Title: Cricetulus griseus V-type proton ATPase subunit G (Atp6v1g1)

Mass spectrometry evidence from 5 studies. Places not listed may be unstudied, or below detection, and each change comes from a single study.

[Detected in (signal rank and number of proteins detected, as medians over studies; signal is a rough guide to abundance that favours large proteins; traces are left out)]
CHO cells [rank 550 of 1100 (1 study)]
CHO-K1 cells [rank 870 of 2700 (4 studies, 170 to 2300)]
CHO-K1GS cells [rank 1700 of 4700 (1 study)]

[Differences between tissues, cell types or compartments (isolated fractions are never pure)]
small extracellular vesicles vs soluble host cell protein, late death phase — Cricetulus griseus CHO-K1 cells — quantified only in EV late death (n=2)